Rattus norvegicus Neuromodulin (Gap43)

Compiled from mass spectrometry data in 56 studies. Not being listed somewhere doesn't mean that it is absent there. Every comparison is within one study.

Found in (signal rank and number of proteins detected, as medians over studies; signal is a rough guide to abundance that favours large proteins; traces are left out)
lateral septum	#19 of 3800 (1 study)
nucleus accumbens	#50 of 5900 (2 studies, 26 to 74)
medial prefrontal cortex	#44 of 4500 (1 study)
cortical neurons	#50 of 3300 (2 studies, 44 to 56)
hippocampus	#100 of 4200 (10 studies, middle half 62 to 190)
visual cortex	#81 of 1900 (1 study)
brain	#210 of 3200 (9 studies, middle half 180 to 270)
neocortex	#250 of 3300 (1 study)
cerebral cortex	#280 of 3900 (1 study)
PC12 cells	#280 of 3600 (1 study)
neurointermediate lobe of pituitary	#440 of 7400 (2 studies, 430 to 460)
medial amygdala	#370 of 4500 (1 study)
cerebellum molecular layer	#570 of 5100 (1 study)
INS-1 832/13 cells	#750 of 3200 (1 study)
spinal dorsal horn	#650 of 1700 (1 study)
cerebellar white matter	#1200 of 4900 (1 study)
INS-1 cells	#1300 of 5000 (1 study)
frontal cortex	#1400 of 5800 (2 studies, 220 to 2700)
oligodendrocyte precursor cells	#1300 of 3400 (1 study)
spinal cord	#1800 of 5500 (4 studies, 150 to 2600)
heart	#2600 of 5400 (4 studies, 1300 to 3700)
trigeminal ganglion	#2800 of 4800 (1 study)
left atrium	#3600 of 5600 (1 study)
right atrium	#3700 of 5700 (1 study)
INS-1E cells	#5500 of 10000 (1 study)

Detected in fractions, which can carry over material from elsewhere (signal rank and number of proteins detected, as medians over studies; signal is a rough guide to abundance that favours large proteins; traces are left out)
frontal cortex, synaptosomes	#120 of 6700 (1 study)
cultured neurons, membranes	#100 of 2300 (1 study)
striatum, membranes	#150 of 2400 (1 study)
prefrontal cortex, non-synaptic mitochondria	#100 of 960 (1 study)
prefrontal cortex, synaptosol	#110 of 850 (1 study)
hippocampus, synaptosomes	#200 of 2100 (1 study)
brain, synaptic vesicles	#500 of 2300 (2 studies, 99 to 900)
hippocampus, synaptoneurosomes	#720 of 3800 (1 study)
prefrontal cortex, synaptosomes	#500 of 1800 (1 study)

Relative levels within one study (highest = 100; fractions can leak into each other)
brain 100

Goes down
MCAO with 14 days reperfusion vs sham — right cerebral cortex of adult rats — 1.8x (n=4)

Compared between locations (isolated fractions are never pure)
brain vs liver — Rattus norvegicus — quantified only in brain (n=3)
defect callus with scaffold vs contralateral bone, diabetic rats, 21 days — femoral bone tissue of rats — 3.5x higher (n=4)
cytoplasm vs total lysate — Rattus norvegicus INS-1E cells — 1.9x lower (n=3)
left atrium vs left ventricle — heart tissue of rats — 3.2x higher (n=3)
liver vs brain — Rattus norvegicus — quantified only in brain (n=8, technical repeats)